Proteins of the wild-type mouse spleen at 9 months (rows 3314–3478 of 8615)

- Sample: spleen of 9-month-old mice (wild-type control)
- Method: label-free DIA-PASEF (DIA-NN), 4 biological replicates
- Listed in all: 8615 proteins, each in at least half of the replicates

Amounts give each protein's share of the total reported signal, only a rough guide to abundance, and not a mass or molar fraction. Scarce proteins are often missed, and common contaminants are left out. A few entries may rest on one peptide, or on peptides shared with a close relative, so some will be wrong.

{"symbol": "Rbm4b", "protein id": "Q8VE92", "name": "RNA-binding protein 4B", "share (ppm)": 37, "detected in": "4/4"}
{"symbol": "Cspg4", "protein id": "Q8VHY0", "name": "Chondroitin sulfate proteoglycan 4", "share (ppm)": 37, "detected in": "4/4"}
{"symbol": "Papss1", "protein id": "Q60967", "name": "Bifunctional 3'-phosphoadenosine 5'-phosphosulfate synthase 1", "share (ppm)": 37, "detected in": "4/4"}
{"symbol": "Commd4", "protein id": "Q9CQ02", "name": "COMM domain-containing protein 4", "share (ppm)": 37, "detected in": "4/4"}
{"symbol": "Mrpl37", "protein id": "Q921S7", "name": "Large ribosomal subunit protein mL37", "share (ppm)": 37, "detected in": "4/4"}
{"symbol": "Ggh", "protein id": "Q9Z0L8", "name": "Gamma-glutamyl hydrolase", "share (ppm)": 37, "detected in": "4/4"}
{"symbol": "Igkv2-137", "protein id": "A0A0B4J1H6", "name": "Immunoglobulin kappa chain variable 2-137", "share (ppm)": 37, "detected in": "4/4"}
{"symbol": "Amacr", "protein id": "O09174", "name": "Alpha-methylacyl-CoA racemase", "share (ppm)": 37, "detected in": "4/4"}
{"symbol": "Hddc2", "protein id": "Q3SXD3", "name": "5'-deoxynucleotidase HDDC2", "share (ppm)": 37, "detected in": "4/4"}
{"symbol": "Dhx38", "protein id": "Q80X98", "name": "Pre-mRNA-splicing factor ATP-dependent RNA helicase PRP16", "share (ppm)": 37, "detected in": "4/4"}
{"symbol": "Hspa12a", "protein id": "Q8K0U4", "name": "Heat shock 70 kDa protein 12A", "share (ppm)": 37, "detected in": "4/4"}
{"symbol": "Ppp4r1", "protein id": "Q8K2V1", "name": "Serine/threonine-protein phosphatase 4 regulatory subunit 1", "share (ppm)": 37, "detected in": "4/4"}
{"symbol": "Plp2", "protein id": "Q9R1Q7", "name": "Proteolipid protein 2", "share (ppm)": 37, "detected in": "4/4"}
{"symbol": "Ank2", "protein id": "Q8C8R3", "name": "Ankyrin-2", "share (ppm)": 37, "detected in": "4/4"}
{"symbol": "Sel1l", "protein id": "Q9Z2G6", "name": "Protein sel-1 homolog 1", "share (ppm)": 37, "detected in": "4/4"}
{"symbol": "Timm8a1", "protein id": "Q9WVA2", "name": "Mitochondrial import inner membrane translocase subunit Tim8 A", "share (ppm)": 37, "detected in": "4/4"}
{"symbol": "Gng11", "protein id": "P61953", "name": "Guanine nucleotide-binding protein G(I)/G(S)/G(O) subunit gamma-11", "share (ppm)": 37, "detected in": "4/4"}
{"symbol": "Mcrip1", "protein id": "Q3UGS4", "name": "Mapk-regulated corepressor-interacting protein 1", "share (ppm)": 37, "detected in": "4/4"}
{"symbol": "Bnip1", "protein id": "Q6QD59", "name": "Vesicle transport protein SEC20", "share (ppm)": 37, "detected in": "4/4"}
{"symbol": "Dip2b", "protein id": "Q3UH60", "name": "Disco-interacting protein 2 homolog B", "share (ppm)": 37, "detected in": "4/4"}
{"symbol": "Cyp4f3", "protein id": "Q99N16", "name": "Cytochrome P450 4F3", "share (ppm)": 37, "detected in": "4/4"}
{"symbol": "Cacna1s", "protein id": "Q02789", "name": "Voltage-dependent L-type calcium channel subunit alpha-1S", "share (ppm)": 37, "detected in": "3/4"}
{"symbol": "Igkv1-135", "protein id": "A0A0B4J1H7", "name": "Immunoglobulin kappa variable 1-135", "share (ppm)": 37, "detected in": "4/4"}
{"symbol": "Smoc2", "protein id": "Q8CD91", "name": "SPARC-related modular calcium-binding protein 2", "share (ppm)": 37, "detected in": "4/4"}
{"symbol": "Ifi30", "protein id": "Q9ESY9", "name": "Gamma-interferon-inducible lysosomal thiol reductase", "share (ppm)": 37, "detected in": "4/4"}
{"symbol": "Ylpm1", "protein id": "Q9R0I7", "name": "YLP motif-containing protein 1", "share (ppm)": 37, "detected in": "4/4"}
{"symbol": "Rfk", "protein id": "Q8CFV9", "name": "Riboflavin kinase", "share (ppm)": 37, "detected in": "4/4"}
{"symbol": "Mrps27", "protein id": "Q8BK72", "name": "Small ribosomal subunit protein mS27", "share (ppm)": 37, "detected in": "4/4"}
{"symbol": "Inmt", "protein id": "P40936", "name": "Indolethylamine N-methyltransferase", "share (ppm)": 37, "detected in": "4/4"}
{"symbol": "Ugt2b1", "protein id": "Q8R084", "name": "UDP-glucuronosyltransferase", "share (ppm)": 37, "detected in": "4/4"}
{"symbol": "Galt", "protein id": "Q03249", "name": "Galactose-1-phosphate uridylyltransferase", "share (ppm)": 37, "detected in": "4/4"}
{"symbol": "Mcmbp", "protein id": "Q8R3C0", "name": "Mini-chromosome maintenance complex-binding protein", "share (ppm)": 37, "detected in": "4/4"}
{"symbol": "Itch", "protein id": "Q8C863", "name": "E3 ubiquitin-protein ligase Itchy", "share (ppm)": 37, "detected in": "4/4"}
{"symbol": "Wdfy1", "protein id": "E9Q4P1", "name": "WD repeat and FYVE domain-containing protein 1", "share (ppm)": 37, "detected in": "4/4"}
{"symbol": "Jpt1", "protein id": "P97825", "name": "Jupiter microtubule associated homolog 1", "share (ppm)": 37, "detected in": "4/4"}
{"symbol": "Msi2", "protein id": "Q920Q6", "name": "RNA-binding protein Musashi homolog 2", "share (ppm)": 37, "detected in": "4/4"}
{"symbol": "Ncapg", "protein id": "E9PWG6", "name": "Non-SMC condensin I complex, subunit G", "share (ppm)": 37, "detected in": "4/4"}
{"symbol": "Trrap", "protein id": "Q80YV3", "name": "Transformation/transcription domain-associated protein", "share (ppm)": 37, "detected in": "4/4"}
{"symbol": "Ipo11", "protein id": "Q8K2V6", "name": "Importin-11", "share (ppm)": 37, "detected in": "4/4"}
{"symbol": "Pax5", "protein id": "Q02650", "name": "Paired box protein Pax-5", "share (ppm)": 37, "detected in": "4/4"}
{"symbol": "Mapk9", "protein id": "Q9WTU6", "name": "Mitogen-activated protein kinase 9", "share (ppm)": 37, "detected in": "4/4"}
{"symbol": "Mavs", "protein id": "Q8VCF0", "name": "Mitochondrial antiviral-signaling protein", "share (ppm)": 37, "detected in": "4/4"}
{"symbol": "Kif11", "protein id": "Q6P9P6", "name": "Kinesin-like protein KIF11", "share (ppm)": 37, "detected in": "4/4"}
{"symbol": "H2bu2", "protein id": "Q9D2U9", "name": "H2B.U histone 2", "share (ppm)": 37, "detected in": "4/4"}
{"symbol": "Nup188", "protein id": "Q6ZQH8", "name": "Nucleoporin NUP188", "share (ppm)": 37, "detected in": "4/4"}
{"symbol": "Pus7", "protein id": "Q91VU7", "name": "Pseudouridylate synthase 7 homolog", "share (ppm)": 37, "detected in": "4/4"}
{"symbol": "Abcb1a", "protein id": "P21447", "name": "ATP-dependent translocase ABCB1", "share (ppm)": 36, "detected in": "4/4"}
{"symbol": "Ubap2", "protein id": "Q91VX2", "name": "Ubiquitin-associated protein 2", "share (ppm)": 36, "detected in": "4/4"}
{"symbol": "Naalad2", "protein id": "Q9CZR2", "name": "N-acetylated-alpha-linked acidic dipeptidase 2", "share (ppm)": 36, "detected in": "4/4"}
{"symbol": "Ddrgk1", "protein id": "Q80WW9", "name": "DDRGK domain-containing protein 1", "share (ppm)": 36, "detected in": "4/4"}
{"symbol": "Selenof", "protein id": "Q9ERR7", "name": "Selenoprotein F", "share (ppm)": 36, "detected in": "4/4"}
{"symbol": "Akr1b8", "protein id": "P45377", "name": "Aldose reductase-related protein 2", "share (ppm)": 36, "detected in": "4/4"}
{"symbol": "Cyb5r1", "protein id": "Q9DB73", "name": "NADH-cytochrome b5 reductase 1", "share (ppm)": 36, "detected in": "4/4"}
{"symbol": "Aox1", "protein id": "O54754", "name": "Aldehyde oxidase 1", "share (ppm)": 36, "detected in": "4/4"}
{"symbol": "Mrpl50", "protein id": "Q8VDT9", "name": "Large ribosomal subunit protein mL50", "share (ppm)": 36, "detected in": "4/4"}
{"symbol": "Cfi", "protein id": "Q61129", "name": "Complement factor I", "share (ppm)": 36, "detected in": "4/4"}
{"symbol": "Oga", "protein id": "Q9EQQ9", "name": "Protein O-GlcNAcase", "share (ppm)": 36, "detected in": "4/4"}
{"symbol": "Vps51", "protein id": "Q3UVL4", "name": "Vacuolar protein sorting-associated protein 51 homolog", "share (ppm)": 36, "detected in": "4/4"}
{"symbol": "Clpb", "protein id": "Q60649", "name": "Mitochondrial disaggregase", "share (ppm)": 36, "detected in": "4/4"}
{"symbol": "Cryzl2", "protein id": "Q3UNZ8", "name": "Quinone oxidoreductase-like protein 2", "share (ppm)": 36, "detected in": "4/4"}
{"symbol": "Mast4", "protein id": "Q811L6", "name": "Microtubule-associated serine/threonine-protein kinase 4", "share (ppm)": 36, "detected in": "4/4"}
{"symbol": "Phyhd1", "protein id": "Q9DB26", "name": "Phytanoyl-CoA dioxygenase domain-containing protein 1", "share (ppm)": 36, "detected in": "4/4"}
{"symbol": "Coq4", "protein id": "Q8BGB8", "name": "Ubiquinone biosynthesis protein COQ4 homolog, mitochondrial", "share (ppm)": 36, "detected in": "4/4"}
{"symbol": "Tcf3", "protein id": "P15806", "name": "Transcription factor E2-alpha", "share (ppm)": 36, "detected in": "4/4"}
{"symbol": "Mpdu1", "protein id": "Q9R0Q9", "name": "Mannose-P-dolichol utilization defect 1 protein", "share (ppm)": 36, "detected in": "4/4"}
{"symbol": "Bak1", "protein id": "O08734", "name": "Bcl-2 homologous antagonist/killer", "share (ppm)": 36, "detected in": "4/4"}
{"symbol": "Gatm", "protein id": "Q9D964", "name": "Glycine amidinotransferase, mitochondrial", "share (ppm)": 36, "detected in": "4/4"}
{"symbol": "Rnasel", "protein id": "Q05921", "name": "2-5A-dependent ribonuclease", "share (ppm)": 36, "detected in": "4/4"}
{"symbol": "Dcaf1", "protein id": "Q80TR8", "name": "DDB1- and CUL4-associated factor 1", "share (ppm)": 36, "detected in": "4/4"}
{"symbol": "Tra2a", "protein id": "Q6PFR5", "name": "Transformer-2 protein homolog alpha", "share (ppm)": 36, "detected in": "4/4"}
{"symbol": "Aadac", "protein id": "Q99PG0", "name": "Arylacetamide deacetylase", "share (ppm)": 36, "detected in": "4/4"}
{"symbol": "Adissp", "protein id": "Q9D1K7", "name": "Adipose-secreted signaling protein", "share (ppm)": 36, "detected in": "4/4"}
{"symbol": "Mtch1", "protein id": "Q791T5", "name": "Mitochondrial carrier homolog 1", "share (ppm)": 36, "detected in": "4/4"}
{"symbol": "Abraxas2", "protein id": "Q3TCJ1", "name": "BRISC complex subunit Abraxas 2", "share (ppm)": 36, "detected in": "4/4"}
{"symbol": "Ugt3a1", "protein id": "Q3UP75", "name": "UDP-glucuronosyltransferase 3A1", "share (ppm)": 36, "detected in": "2/4"}
{"symbol": "Agrn", "protein id": "A2ASQ1", "name": "Agrin", "share (ppm)": 36, "detected in": "4/4"}
{"symbol": "Cdipt", "protein id": "Q8VDP6", "name": "CDP-diacylglycerol--inositol 3-phosphatidyltransferase", "share (ppm)": 36, "detected in": "4/4"}
{"symbol": "Sf3a2", "protein id": "Q62203", "name": "Splicing factor 3A subunit 2", "share (ppm)": 36, "detected in": "4/4"}
{"symbol": "Lnpk", "protein id": "Q7TQ95", "name": "Endoplasmic reticulum junction formation protein lunapark", "share (ppm)": 36, "detected in": "4/4"}
{"symbol": "Rps6ka5", "protein id": "Q8C050", "name": "Ribosomal protein S6 kinase alpha-5", "share (ppm)": 36, "detected in": "4/4"}
{"symbol": "Abcd1", "protein id": "P48410", "name": "ATP-binding cassette sub-family D member 1", "share (ppm)": 36, "detected in": "4/4"}
{"symbol": "Sypl1", "protein id": "O09117", "name": "Synaptophysin-like protein 1", "share (ppm)": 36, "detected in": "4/4"}
{"symbol": "Lxn", "protein id": "P70202", "name": "Latexin", "share (ppm)": 36, "detected in": "4/4"}
{"symbol": "Sms", "protein id": "P97355", "name": "Spermine synthase", "share (ppm)": 36, "detected in": "4/4"}
{"symbol": "Tars3", "protein id": "Q8BLY2", "name": "Threonine--tRNA ligase 2, cytoplasmic", "share (ppm)": 36, "detected in": "4/4"}
{"symbol": "Mien1", "protein id": "Q9CQ86", "name": "Migration and invasion enhancer 1", "share (ppm)": 36, "detected in": "4/4"}
{"symbol": "Hccs", "protein id": "P53702", "name": "Holocytochrome c-type synthase", "share (ppm)": 36, "detected in": "4/4"}
{"symbol": "Slc25a21", "protein id": "Q8BZ09", "name": "Mitochondrial 2-oxodicarboxylate carrier", "share (ppm)": 36, "detected in": "4/4"}
{"symbol": "Irf8", "protein id": "P23611", "name": "Interferon regulatory factor 8", "share (ppm)": 36, "detected in": "4/4"}
{"symbol": "Pter", "protein id": "Q60866", "name": "N-acetyltaurine hydrolase", "share (ppm)": 36, "detected in": "4/4"}
{"symbol": "Sars2", "protein id": "Q9JJL8", "name": "Serine--tRNA ligase, mitochondrial", "share (ppm)": 36, "detected in": "4/4"}
{"symbol": "Cyp2c29", "protein id": "Q64458", "name": "Cytochrome P450 2C29", "share (ppm)": 36, "detected in": "4/4"}
{"symbol": "Nvl", "protein id": "Q9DBY8", "name": "Nuclear valosin-containing protein-like", "share (ppm)": 36, "detected in": "4/4"}
{"symbol": "Zc3h18", "protein id": "Q0P678", "name": "Zinc finger CCCH domain-containing protein 18", "share (ppm)": 36, "detected in": "4/4"}
{"symbol": "Ube4b", "protein id": "Q9ES00", "name": "Ubiquitin conjugation factor E4 B", "share (ppm)": 36, "detected in": "4/4"}
{"symbol": "Phka2", "protein id": "Q8BWJ3", "name": "Phosphorylase b kinase regulatory subunit alpha, liver isoform", "share (ppm)": 36, "detected in": "4/4"}
{"symbol": "Dcaf11", "protein id": "Q91VU6", "name": "DDB1- and CUL4-associated factor 11", "share (ppm)": 36, "detected in": "4/4"}
{"symbol": "Ppp1r10", "protein id": "Q80W00", "name": "Serine/threonine-protein phosphatase 1 regulatory subunit 10", "share (ppm)": 36, "detected in": "4/4"}
{"symbol": "Ppwd1", "protein id": "Q8CEC6", "name": "Peptidylprolyl isomerase domain and WD repeat-containing protein 1", "share (ppm)": 36, "detected in": "4/4"}
{"symbol": "Itga8", "protein id": "A2ARA8", "name": "Integrin alpha-8", "share (ppm)": 36, "detected in": "4/4"}
{"symbol": "Phkb", "protein id": "Q7TSH2", "name": "Phosphorylase b kinase regulatory subunit beta", "share (ppm)": 36, "detected in": "4/4"}
{"symbol": "Chd8", "protein id": "Q09XV5", "name": "Chromodomain-helicase-DNA-binding protein 8", "share (ppm)": 35, "detected in": "4/4"}
{"symbol": "Taf15", "protein id": "Q3TLE4", "name": "TATA-binding protein-associated factor 2N", "share (ppm)": 35, "detected in": "4/4"}
{"symbol": "Abcg1", "protein id": "Q64343", "name": "ATP-binding cassette sub-family G member 1", "share (ppm)": 35, "detected in": "4/4"}
{"symbol": "Bcs1l", "protein id": "Q9CZP5", "name": "Mitochondrial chaperone BCS1", "share (ppm)": 35, "detected in": "4/4"}
{"symbol": "Cd209b", "protein id": "Q8CJ91", "name": "CD209 antigen-like protein B", "share (ppm)": 35, "detected in": "4/4"}
{"symbol": "Acad12", "protein id": "D3Z7X0", "name": "Acyl-Coenzyme A dehydrogenase family, member 12", "share (ppm)": 35, "detected in": "4/4"}
{"symbol": "Lrch1", "protein id": "P62046", "name": "Leucine-rich repeat and calponin homology domain-containing protein 1", "share (ppm)": 35, "detected in": "4/4"}
{"symbol": "Stard5", "protein id": "Q9EPQ7", "name": "StAR-related lipid transfer protein 5", "share (ppm)": 35, "detected in": "4/4"}
{"symbol": "Sorl1", "protein id": "O88307", "name": "Sortilin-related receptor", "share (ppm)": 35, "detected in": "4/4"}
{"symbol": "Specc1", "protein id": "Q5SXY1", "name": "Cytospin-B", "share (ppm)": 35, "detected in": "4/4"}
{"symbol": "Lemd2", "protein id": "Q6DVA0", "name": "LEM domain-containing protein 2", "share (ppm)": 35, "detected in": "4/4"}
{"symbol": "Specc1l", "protein id": "Q2KN98", "name": "Cytospin-A", "share (ppm)": 35, "detected in": "4/4"}
{"symbol": "Cyp20a1", "protein id": "Q8BKE6", "name": "Cytochrome P450 20A1", "share (ppm)": 35, "detected in": "4/4"}
{"symbol": "Pacsin1", "protein id": "Q61644", "name": "Protein kinase C and casein kinase substrate in neurons protein 1", "share (ppm)": 35, "detected in": "4/4"}
{"symbol": "Sell", "protein id": "P18337", "name": "L-selectin", "share (ppm)": 35, "detected in": "4/4"}
{"symbol": "Shroom2", "protein id": "A2ALU4", "name": "Protein Shroom2", "share (ppm)": 35, "detected in": "4/4"}
{"symbol": "Ube2h", "protein id": "P62257", "name": "Ubiquitin-conjugating enzyme E2 H", "share (ppm)": 35, "detected in": "4/4"}
{"symbol": "Ogdhl", "protein id": "B2RXT3", "name": "2-oxoglutarate dehydrogenase-like, mitochondrial", "share (ppm)": 35, "detected in": "4/4"}
{"symbol": "Cers2", "protein id": "Q924Z4", "name": "Ceramide synthase 2", "share (ppm)": 35, "detected in": "4/4"}
{"symbol": "Acy3", "protein id": "Q91XE4", "name": "N-acyl-aromatic-L-amino acid amidohydrolase (carboxylate-forming)", "share (ppm)": 35, "detected in": "4/4"}
{"symbol": "Rab22a", "protein id": "P35285", "name": "Ras-related protein Rab-22A", "share (ppm)": 35, "detected in": "4/4"}
{"symbol": "Them6", "protein id": "Q80ZW2", "name": "Protein THEM6", "share (ppm)": 35, "detected in": "4/4"}
{"symbol": "Optn", "protein id": "Q8K3K8", "name": "Optineurin", "share (ppm)": 35, "detected in": "4/4"}
{"symbol": "Gpam", "protein id": "Q61586", "name": "Glycerol-3-phosphate acyltransferase 1, mitochondrial", "share (ppm)": 35, "detected in": "4/4"}
{"symbol": "Akt2", "protein id": "Q60823", "name": "RAC-beta serine/threonine-protein kinase", "share (ppm)": 35, "detected in": "4/4"}
{"symbol": "Tbc1d1", "protein id": "Q60949", "name": "TBC1 domain family member 1", "share (ppm)": 35, "detected in": "4/4"}
{"symbol": "Slc8a1", "protein id": "P70414", "name": "Sodium/calcium exchanger 1", "share (ppm)": 35, "detected in": "4/4"}
{"symbol": "Cyth1", "protein id": "Q9QX11", "name": "Cytohesin-1", "share (ppm)": 35, "detected in": "4/4"}
{"symbol": "Bmp2k", "protein id": "Q91Z96", "name": "BMP-2-inducible protein kinase", "share (ppm)": 35, "detected in": "4/4"}
{"symbol": "Amfr", "protein id": "Q9R049", "name": "E3 ubiquitin-protein ligase AMFR", "share (ppm)": 35, "detected in": "4/4"}
{"symbol": "Sntb1", "protein id": "Q99L88", "name": "Beta-1-syntrophin", "share (ppm)": 35, "detected in": "4/4"}
{"symbol": "Ear6", "protein id": "Q923L7", "name": "Ear6 protein", "share (ppm)": 35, "detected in": "4/4"}
{"symbol": "Dbn1", "protein id": "Q9QXS6", "name": "Drebrin", "share (ppm)": 35, "detected in": "4/4"}
{"symbol": "Amdhd2", "protein id": "Q8JZV7", "name": "N-acetylglucosamine-6-phosphate deacetylase", "share (ppm)": 35, "detected in": "4/4"}
{"symbol": "Sf3b6", "protein id": "P59708", "name": "Splicing factor 3B subunit 6", "share (ppm)": 35, "detected in": "4/4"}
{"symbol": "Phactr4", "protein id": "Q501J7", "name": "Phosphatase and actin regulator 4", "share (ppm)": 35, "detected in": "4/4"}
{"symbol": "Fam91a1", "protein id": "Q3UVG3", "name": "Protein FAM91A1", "share (ppm)": 35, "detected in": "4/4"}
{"symbol": "Slc14a1", "protein id": "Q8VHL0", "name": "Urea transporter 1", "share (ppm)": 35, "detected in": "4/4"}
{"symbol": "Lipe", "protein id": "P54310", "name": "Hormone-sensitive lipase", "share (ppm)": 35, "detected in": "4/4"}
{"symbol": "Psme3ip1", "protein id": "Q91WE2", "name": "PSME3-interacting protein", "share (ppm)": 35, "detected in": "4/4"}
{"symbol": "Cryzl1", "protein id": "Q921W4", "name": "Quinone oxidoreductase-like protein 1", "share (ppm)": 35, "detected in": "4/4"}
{"symbol": "Hmgcs1", "protein id": "Q8JZK9", "name": "Hydroxymethylglutaryl-CoA synthase, cytoplasmic", "share (ppm)": 35, "detected in": "4/4"}
{"symbol": "Hsd3b3", "protein id": "P26150", "name": "3 beta-hydroxysteroid dehydrogenase/Delta 5-->4-isomerase type 3", "share (ppm)": 35, "detected in": "4/4"}
{"symbol": "Rap1a", "protein id": "P62835", "name": "Ras-related protein Rap-1A", "share (ppm)": 35, "detected in": "4/4"}
{"symbol": "Cd84", "protein id": "Q18PI6", "name": "SLAM family member 5", "share (ppm)": 35, "detected in": "4/4"}
{"symbol": "L2hgdh", "protein id": "Q91YP0", "name": "L-2-hydroxyglutarate dehydrogenase, mitochondrial", "share (ppm)": 35, "detected in": "4/4"}
{"symbol": "Rbm33", "protein id": "Q9CXK9", "name": "RNA-binding protein 33", "share (ppm)": 35, "detected in": "4/4"}
{"symbol": "Ciapin1", "protein id": "Q8WTY4", "name": "Anamorsin", "share (ppm)": 35, "detected in": "4/4"}
{"symbol": "Clec1b", "protein id": "Q9JL99", "name": "C-type lectin domain family 1 member B", "share (ppm)": 35, "detected in": "4/4"}
{"symbol": "Kdm3b", "protein id": "Q6ZPY7", "name": "Lysine-specific demethylase 3B", "share (ppm)": 35, "detected in": "4/4"}
{"symbol": "Tapt1", "protein id": "Q4VBD2", "name": "Transmembrane anterior posterior transformation protein 1", "share (ppm)": 35, "detected in": "4/4"}
{"symbol": "Abhd11", "protein id": "Q8K4F5", "name": "sn-1-specific diacylglycerol lipase ABHD11", "share (ppm)": 35, "detected in": "4/4"}
{"symbol": "Oxsm", "protein id": "Q9D404", "name": "3-oxoacyl-[acyl-carrier-protein] synthase, mitochondrial", "share (ppm)": 35, "detected in": "4/4"}
{"symbol": "Rdh16", "protein id": "O54909", "name": "Retinol dehydrogenase 16", "share (ppm)": 35, "detected in": "4/4"}
{"symbol": "Dlgap4", "protein id": "B1AZP2", "name": "Disks large-associated protein 4", "share (ppm)": 35, "detected in": "4/4"}
{"symbol": "Tex10", "protein id": "Q3URQ0", "name": "Testis-expressed protein 10", "share (ppm)": 35, "detected in": "4/4"}
{"symbol": "Bcl7b", "protein id": "Q921K9", "name": "B-cell CLL/lymphoma 7 protein family member B", "share (ppm)": 34, "detected in": "4/4"}
{"symbol": "Luc7l3", "protein id": "Q5SUF2", "name": "Luc7-like protein 3", "share (ppm)": 34, "detected in": "4/4"}
{"symbol": "Cyp4v2", "protein id": "Q9DBW0", "name": "Cytochrome P450 4V2", "share (ppm)": 34, "detected in": "4/4"}
{"symbol": "Dctpp1", "protein id": "Q9QY93", "name": "dCTP pyrophosphatase 1", "share (ppm)": 34, "detected in": "4/4"}
{"symbol": "Atad2b", "protein id": "E9Q166", "name": "ATPase family, AAA domain containing 2B", "share (ppm)": 34, "detected in": "4/4"}
{"symbol": "Eif2ak2", "protein id": "Q03963", "name": "Interferon-induced, double-stranded RNA-activated protein kinase", "share (ppm)": 34, "detected in": "4/4"}
{"symbol": "Prkra", "protein id": "Q9WTX2", "name": "Interferon-inducible double-stranded RNA-dependent protein kinase activator A", "share (ppm)": 34, "detected in": "4/4"}
{"symbol": "Lifr", "protein id": "P42703", "name": "Leukemia inhibitory factor receptor", "share (ppm)": 34, "detected in": "4/4"}